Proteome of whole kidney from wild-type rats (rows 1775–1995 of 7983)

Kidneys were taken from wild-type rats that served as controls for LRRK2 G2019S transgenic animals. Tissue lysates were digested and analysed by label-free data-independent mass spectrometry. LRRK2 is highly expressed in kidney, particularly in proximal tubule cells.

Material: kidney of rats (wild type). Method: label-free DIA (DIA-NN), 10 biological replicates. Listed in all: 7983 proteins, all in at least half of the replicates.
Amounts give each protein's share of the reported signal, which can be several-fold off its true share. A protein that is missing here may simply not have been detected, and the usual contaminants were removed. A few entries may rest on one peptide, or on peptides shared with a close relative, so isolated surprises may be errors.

Multidrug and toxin extrusion protein 1 (Slc47a1) [Q5I0E9]: 60 ppm; Inositol-3-phosphate synthase 1 (Isyna1) [Q6AYK3]: 60 ppm; Secernin 3 (Scrn3) [A0A0G2K189]: 60 ppm; Protein deacetylase HDAC6 (Hdac6) [A0A0G2QC41]: 60 ppm; IST1 homolog (Ist1) [Q568Z6]: 60 ppm; Beta-2-microglobulin (B2m) [P07151]: 60 ppm; V-type proton ATPase subunit G (Atp6v1g3) [D3ZTZ4]: 60 ppm; Psmd4 [O88321]: 60 ppm; Cytochrome b5 type B (Cyb5b) [P04166]: 60 ppm; Jupiter microtubule associated homolog 2 (Jpt2) [Q5BK20]: 60 ppm; Oxidoreductase NAD-binding domain-containing protein 1 (Oxnad1) [A0A0G2K466]: 60 ppm; Urinary protein 1 (P81827): 60 ppm; Endothelial differentiation-related factor 1 (Edf1) [P69736]: 60 ppm; Presequence translocase associated motor 16 (Pam16) [D3ZZV1]: 60 ppm; Aldehyde dehydrogenase X, mitochondrial (Aldh1b1) [Q66HF8]: 60 ppm; Serine-threonine kinase receptor-associated protein (Strap) [Q5XIG8]: 60 ppm; COP9 signalosome complex subunit 8 (Cops8) [Q6P4Z9]: 59 ppm; Amyloid-beta precursor protein (App) [P08592]: 59 ppm; Citramalyl-CoA lyase, mitochondrial (Clybl) [Q5I0K3]: 59 ppm; Peptidyl-prolyl cis-trans isomerase D (Ppid) [Q6DGG0]: 59 ppm; Eefsec [B5DEJ5]: 59 ppm; Serine/threonine-protein phosphatase 5 (Ppp5c) [P53042]: 59 ppm; Protein FAM162A (Fam162a) [Q4QQV3]: 59 ppm; Sulfotransferase 1A1 (Sult1a1) [P17988]: 59 ppm; N-acetylgalactosamine-6-sulfatase (Galns) [Q32KJ6]: 59 ppm; Protein LYRIC (Mtdh) [Q9Z1W6]: 59 ppm; Leucine--tRNA ligase, cytoplasmic (Lars1) [Q5PPJ6]: 59 ppm; Leukocyte surface antigen CD47 (Cd47) [P97829]: 59 ppm; Plasminogen (Plg) [Q01177]: 59 ppm.
Peroxisomal acyl-coenzyme A oxidase 3 (Acox3) [Q63448]: 59 ppm; Collagen type IV alpha 5 chain (Col4a5) [F1LUN5]: 59 ppm; Ethylmalonyl-CoA decarboxylase (Echdc1) [Q6AYG5]: 59 ppm; Tyrosine-protein phosphatase non-receptor type 6 (Ptpn6) [P81718]: 59 ppm; Acylcarnitine hydrolase (Ces2c) [O70631]: 59 ppm; ER membrane protein complex subunit 1 (Emc1) [D4A994]: 59 ppm; F7FA68: 59 ppm; Transmembrane 9 superfamily member 4 (Tm9sf4) [Q4KLL4]: 59 ppm; Mitochondrial-processing peptidase subunit beta (Pmpcb) [Q03346]: 59 ppm; U2 small nuclear RNA auxiliary factor 1 (U2af1) [Q3KR55]: 59 ppm; Choline/ethanolaminephosphotransferase 1 (Cept1) [Q6AXM5]: 59 ppm; Regulator of microtubule dynamics protein 2 (Rmdn2) [Q498D5]: 58 ppm; Translational activator of cytochrome c oxidase 1 (Taco1) [B2RYT9]: 58 ppm; (3R)-3-hydroxyacyl-CoA dehydrogenase (Hsd17b8) [Q6MGB5]: 58 ppm; Synaptopodin (Synpo) [Q9Z327]: 58 ppm; Protein canopy homolog 3 (Cnpy3) [G3V828]: 58 ppm; 26S proteasome non-ATPase regulatory subunit 5 (Psmd5) [G3V8G2]: 58 ppm; Deoxyguanosine kinase (Dguok) [A0A0G2K478]: 58 ppm; Acidic leucine-rich nuclear phosphoprotein 32 family member E (Anp32e) [Q5XIE0]: 58 ppm; Amine oxidase (Maoa) [G3V9Z3]: 58 ppm; Bis(5'-nucleosyl)-tetraphosphatase [asymmetrical] (Nudt2) [Q6PEC0]: 58 ppm; Dual specificity mitogen-activated protein kinase kinase 1 (Map2k1) [Q01986]: 58 ppm; Cholinephosphotransferase 1 (Chpt1) [Q66H21]: 58 ppm; Serine/arginine repetitive matrix 2 (Srrm2) [A0A0G2K2M9]: 58 ppm; CD34 antigen isoform 2 (Cd34) [B1PLB1]: 58 ppm; Antigen peptide transporter 2 (Tap2) [Q6MGA3]: 58 ppm; Solute carrier organic anion transporter family member 1A3 (Slco1a3) [P70502]: 58 ppm; Purb [A0A0G2JUX5]: 58 ppm; Complement C4 (C4) [P08649]: 58 ppm.
Four and a half LIM domains protein 1 (Fhl1) [Q9WUH4]: 58 ppm; Solute carrier family 2, facilitated glucose transporter member 5 (Slc2a5) [P43427]: 58 ppm; UDP-glucose:glycoprotein glucosyltransferase 1 (Uggt1) [Q9JLA3]: 58 ppm; UBX domain-containing protein 1 (Ubxn1) [Q499N6]: 58 ppm; Aquaporin-2 (Aqp2) [P34080]: 58 ppm; Tyrosine-protein phosphatase non-receptor type (Ptpn21) [A0A0G2JTB7]: 58 ppm; Rbm25l1 [D3Z8R4]: 58 ppm; G-protein coupled receptor family C group 5 member C (Gprc5c) [Q3KRC4]: 57 ppm; Epsilon 2 globin (Hbe2) [O88753]: 57 ppm; Vitronectin (Vtn) [Q3KR94]: 57 ppm; Cytochrome c oxidase assembly factor 3 (Coa3) [D3Z9I1]: 57 ppm; Parvin, beta (Parvb) [D3ZKG5]: 57 ppm; Muscleblind-like protein 2 (Mbnl2) [F2Z3T4]: 57 ppm; AP-2 complex subunit alpha (Ap2a1) [D3ZUY8]: 57 ppm; Proteasome subunit beta type-3 (Psmb3) [P40112]: 57 ppm; Cadherin-2 (Cdh2) [G3V803]: 57 ppm; Insulin-degrading enzyme (Ide) [P35559]: 57 ppm; Microtubule-actin cross-linking factor 1 (Macf1) [D3ZHV2]: 57 ppm; Transmembrane protein 205 (Tmem205) [D3ZJZ0]: 57 ppm; Eukaryotic translation initiation factor 4E (Eif4e) [P63074]: 57 ppm; Matrix remodeling associated 7 (Mxra7) [M0RA39]: 57 ppm; Tetratricopeptide repeat protein 38 (Ttc38) [D4ACL2]: 57 ppm; Acid ceramidase (Asah1) [Q6P7S1]: 57 ppm; Glycogen phosphorylase, brain form (Pygb) [P53534]: 57 ppm; Phosphatidylinositol transfer protein alpha isoform (Pitpna) [P16446]: 57 ppm; Regulator of microtubule dynamics protein 3 (Rmdn3) [Q66H15]: 57 ppm; Aminopeptidase-like 1 (Npepl1) [D4A3E2]: 57 ppm; Four and a half LIM domains 3 (Fhl3) [D3ZPF0]: 57 ppm; Sodium-dependent neutral amino acid transporter B(0)AT3 (Slc6a18) [Q62687]: 57 ppm.
Prostaglandin E synthase 2 (Ptges2) [D4AE56]: 57 ppm; Small nuclear ribonucleoprotein polypeptide A' (Snrpa1) [D3ZZR5]: 57 ppm; Coronin-1A (Coro1a) [Q91ZN1]: 57 ppm; Mitochondrial import inner membrane translocase subunit Tim21 (Timm21) [Q5U2X7]: 57 ppm; Elastin microfibril interfacer 1 (Emilin1) [D3Z9E1]: 57 ppm; Interferon-induced transmembrane protein 3 (ifitm3) [P26376]: 57 ppm; Mitochondrial potassium channel ATP-binding subunit (Abcb8) [Q5RKI8]: 56 ppm; Small ribosomal subunit protein mS39 (Ptcd3) [A0A0G2JU15]: 56 ppm; Ubiquilin 1 (Ubqln1) [A0A140TAI1]: 56 ppm; Cold shock domain-containing protein E1 (Csde1) [P18395]: 56 ppm; Thyroid hormone receptor-associated protein 3 (Thrap3) [Q5M7V8]: 56 ppm; Inositol monophosphatase 2 (Impa2) [Q8CIN7]: 56 ppm; TP53 regulated inhibitor of apoptosis 1 (Triap1) [D3ZY71]: 56 ppm; Phospholipase A-2-activating protein (Plaa) [P54319]: 56 ppm; 3-oxoacyl-[acyl-carrier-protein] reductase (Cbr4) [Q7TS56]: 56 ppm; NADPH:adrenodoxin oxidoreductase, mitochondrial (Fdxr) [P56522]: 56 ppm; Cytochrome c oxidase subunit 3 (Mt-co3) [P05505]: 56 ppm; Crk-like protein (Crkl) [Q5U2U2]: 56 ppm; Calpain-1 catalytic subunit (Capn1) [P97571]: 56 ppm; Rho GTPase-activating protein 17 (Arhgap17) [Q99N37]: 56 ppm; Epidermal growth factor receptor pathway substrate 15 (Eps15) [E9PSY8]: 56 ppm; Rho-related GTP-binding protein RhoG (Rhog) [Q32PX6]: 56 ppm; Exocyst complex component 2 (Exoc2) [O54921]: 56 ppm; Kinesin-like protein (Kif3a) [F1LQZ3]: 56 ppm; TATA-box binding protein associated factor 15 (Taf15) [B2RYG5]: 56 ppm; Alpha-1-acid glycoprotein (Orm1) [P02764]: 56 ppm; Calcium load-activated calcium channel (Tmco1) [Q5I0H4]: 55 ppm; Lysosome membrane protein 2 (Scarb2) [P27615]: 55 ppm; Cysteine-rich PDZ-binding protein (Cript) [Q792Q4]: 55 ppm.
Dihydropyrimidinase-related protein 4 (Dpysl4) [Q62951]: 55 ppm; Protein associated with LIN7 2, MAGUK p55 family member (Pals2) [B5DFE0]: 55 ppm; Glutamine amidotransferase-like class 1 domain-containing protein 1 (Gatd1) [D3ZVI9]: 55 ppm; Thiol methyltransferase 1A (Tmt1a) [Q3KRE2]: 55 ppm; Golgin subfamily A member 2 (Golga2) [Q62839]: 55 ppm; Signal transducer and activator of transcription (Stat1) [F1M9D6]: 55 ppm; Adaptor related protein complex 3 subunit sigma 2 (Ap3s2) [A0A0G2K302]: 55 ppm; Dual specificity mitogen-activated protein kinase kinase 2 (Map2k2) [P36506]: 55 ppm; Chloride intracellular channel protein 5 (Clic5) [Q9EPT8]: 55 ppm; Mitochondrial intermediate peptidase (Mipep) [A0A0G2K4T8]: 55 ppm; Fatty acid CoA ligase Acsl3 (Acsl3) [Q63151]: 55 ppm; Ubiquitin carboxyl-terminal hydrolase (Usp14) [A0A0G2JVV5]: 55 ppm; RAB11-binding protein RELCH (Relch) [D3ZJ01]: 55 ppm; PAT complex subunit CCDC47 (Ccdc47) [Q5U2X6]: 55 ppm; Phospholipid-transporting ATPase (Atp11a) [A0A0G2K8V1]: 55 ppm; Ubiquinone biosynthesis O-methyltransferase, mitochondrial (Coq3) [Q63159]: 54 ppm; small monomeric GTPase (Sar1a) [Q6AY18]: 54 ppm; Transient receptor potential cation channel subfamily V member 4 (Trpv4) [Q9ERZ8]: 54 ppm; Vesicle transport through interaction with t-SNAREs homolog 1B (Vti1b) [P58200]: 54 ppm; Succinate-semialdehyde dehydrogenase (Aldh5a1) [G3V945]: 54 ppm; H(+)/Cl(-) exchange transporter 5 (Clcn5) [P51796]: 54 ppm; Syntaxin-3 (Stx3) [Q08849]: 54 ppm; Valine--tRNA ligase (Vars1) [Q04462]: 54 ppm; Angiotensinogen (Agt) [P01015]: 54 ppm; Aldehyde dehydrogenase family 3 member A2 (Aldh3a2) [P30839]: 54 ppm; Ubiquitin-conjugating enzyme E2 Z (Ube2z) [Q3B7D1]: 54 ppm; NADH-cytochrome b5 reductase 1 (Cyb5r1) [Q5EB81]: 54 ppm; Gamma-interferon-inducible lysosomal thiol reductase (Ifi30) [Q499T2]: 54 ppm; CAAX prenyl protease (Zmpste24) [D4A5K6]: 54 ppm.
DnaJ homolog subfamily C member 8 (Dnajc8) [Q642C0]: 54 ppm; Pleckstrin homology domain-containing family F member 1 (Plekhf1) [Q68FU1]: 54 ppm; Alpha-galactosidase (Gla) [D3ZJF9]: 54 ppm; High mobility group protein B3 (Hmgb3) [B0BN99]: 53 ppm; TATA element modulatory factor 1 (Tmf1) [A0A0G2JZ48]: 53 ppm; threonine--tRNA ligase (Tars1) [A0A0G2K9V6]: 53 ppm; Platelet-activating factor acetylhydrolase IB subunit alpha1 (Pafah1b3) [O35263]: 53 ppm; Large ribosomal subunit protein mL49 (Mrpl49) [Q7TP77]: 53 ppm; G protein nucleolar 3 like (Gnl3l) [D3ZMZ9]: 53 ppm; Sister chromatid cohesion protein PDS5 homolog B (Pds5b) [Q6TRW4]: 53 ppm; PYD and CARD domain containing (Pycard) [G3V8L1]: 53 ppm; Tex264 [Q5XIF0]: 53 ppm; Iron-sulfur cluster assembly 2 (Isca2) [D4A4L5]: 53 ppm; COX assembly mitochondrial protein (Cmc2) [D4A471]: 53 ppm; Protein HTATIP2 (Htatip2) [A0A0G2QC15]: 53 ppm; Sideroflexin 2 (Sfxn2) [G3V8N0]: 53 ppm; Talin 2 (Tln2) [D3ZA84]: 53 ppm; Heterogeneous nuclear ribonucleoprotein H3 (Hnrnph3) [D4ABK7]: 53 ppm; Mannose-P-dolichol utilization defect 1 protein (Mpdu1) [D3Z865]: 53 ppm; Plasminogen receptor (KT) (Plgrkt) [D4ACN8]: 53 ppm; Nck-associated protein 1 (Nckap1) [P55161]: 53 ppm; Actin nucleation-promoting factor WASL (Wasl) [O08816]: 53 ppm; Synaptobrevin homolog YKT6 (Ykt6) [Q5EGY4]: 53 ppm; Transmembrane protein 209 (Tmem209) [Q68FR5]: 52 ppm; Large ribosomal subunit protein bL9m (Mrpl9) [Q641X9]: 52 ppm; Large ribosomal subunit protein mL39 (Mrpl39) [M0R6J0]: 52 ppm; PDZ and LIM domain protein 1 (Pdlim1) [P52944]: 52 ppm; Papss2 [A0A0G2K950]: 52 ppm; Ubiquinone biosynthesis monooxygenase COQ6, mitochondrial (Coq6) [Q68FU7]: 52 ppm.
palmitoyl-protein hydrolase (Lyplal1) [D3ZFS7]: 52 ppm; Dpy30 [G3V946]: 52 ppm; Eukaryotic translation initiation factor 3 subunit C (Eif3c) [B5DFC8]: 52 ppm; Cleavage and polyadenylation specificity factor subunit 5 (Nudt21) [Q4KM65]: 52 ppm; Histone H1.1 (H1-1) [D4A3K5]: 52 ppm; Proto-oncogene tyrosine-protein kinase Src (Src) [Q9WUD9]: 52 ppm; Splicing factor 3B subunit 3 (Sf3b3) [E9PT66]: 52 ppm; Nucleolar protein 56 (Nop56) [Q4KLK7]: 52 ppm; Ras-related protein Rab-35 (Rab35) [Q5U316]: 52 ppm; Plasma membrane calcium-transporting ATPase 4 (Atp2b4) [Q64542]: 52 ppm; Probable RNA polymerase II nuclear localization protein SLC7A6OS (Slc7a6os) [G3V8N8]: 52 ppm; Splicing factor 3A subunit 1 (Sf3a1) [D3ZQM0]: 52 ppm; Myosin phosphatase Rho-interacting protein (Mprip) [Q9ERE6]: 52 ppm; Transmembrane 9 superfamily member (Tm9sf3) [D3ZUD8]: 52 ppm; Caveolae-associated protein 2 (Cavin2) [Q66H98]: 52 ppm; Afadin (Afdn) [O35889]: 52 ppm; Long-chain-fatty-acid--CoA ligase 6 (Acsl6) [P33124]: 52 ppm; Cysteine protease ATG4B (Atg4b) [A0A0G2QC33]: 52 ppm; Deoxyhypusine hydroxylase (Dohh) [Q5PPJ4]: 52 ppm; Protein SGT1 homolog (Sugt1) [B0BN85]: 52 ppm; Carboxylesterase 1E (Ces1e) [Q63108]: 52 ppm; Ras-related protein Rab-23 (Rab23) [D3ZRM5]: 51 ppm; Complement component receptor 1-like protein (Cr1l) [Q63135]: 51 ppm; Beta-mannosidase (Manba) [Q4FZV0]: 51 ppm; Collagen alpha-2(XI) chain (Col11a2) [A0A0G2K069]: 51 ppm; Synuclein, gamma (Sncg) [A0A0G2K0T6]: 51 ppm; Eva-1 homolog A, regulator of programmed cell death (Eva1a) [D4A3V0]: 51 ppm; Protein amnionless (Amn) [D3ZFK9]: 51 ppm; Eukaryotic translation initiation factor 6 (Eif6) [Q3KRD8]: 51 ppm.
H/ACA ribonucleoprotein complex subunit DKC1 (Dkc1) [P40615]: 51 ppm; Small nuclear ribonucleoprotein Sm D3 (Snrpd3) [M0R907]: 51 ppm; Family with sequence similarity 98, member B (Fam98b) [D4AE02]: 51 ppm; Histone deacetylase complex subunit SAP18 (Sap18) [G3V7F6]: 51 ppm; Sialidase-1 (Neu1) [Q99PW3]: 51 ppm; BLOC-1-related complex subunit 5 (Borcs5) [B1H257]: 51 ppm; leucine--tRNA ligase (Lars2) [A0A0G2K9E5]: 51 ppm; Biogenesis of lysosome-related organelles complex 1 subunit 5 (Bloc1s5) [B2GV52]: 51 ppm; Lysophospholipid acyltransferase 5 (Lpcat3) [Q5FVN0]: 51 ppm; Interferon-inducible double-stranded RNA-dependent protein kinase activator A (Prkra) [G3V7J2]: 51 ppm; Pdk3 [B5DFI9]: 51 ppm; Prolow-density lipoprotein receptor-related protein 1 (Lrp1) [G3V928]: 51 ppm; Polyadenylate-binding protein (Pabpc4) [G3V9N0]: 51 ppm; Exocyst complex component 5 (Exoc5) [P97878]: 50 ppm; Equilibrative nucleoside transporter 1 (Slc29a1) [O54698]: 50 ppm; UDP-N-acetylglucosamine--peptide N-acetylglucosaminyltransferase 110 kDa subunit (Ogt) [P56558]: 50 ppm; Guanine nucleotide-binding protein subunit alpha-13 (Gna13) [Q6Q7Y5]: 50 ppm; Hexosyltransferase (Chpf) [Q5XIQ8]: 50 ppm.